**Sus scrofa CIAO2A (Cytosolic iron-sulfur assembly component 2A)**

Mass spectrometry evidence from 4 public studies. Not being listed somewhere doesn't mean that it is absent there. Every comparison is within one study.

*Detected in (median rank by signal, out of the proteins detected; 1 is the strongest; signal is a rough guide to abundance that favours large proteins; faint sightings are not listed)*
pancreas — #2300 of 6500 (2 studies, 1500 to 3100)
liver — #3300 of 5600 (1 study)
pancreatic ductal organoids — #4800 of 8300 (1 study)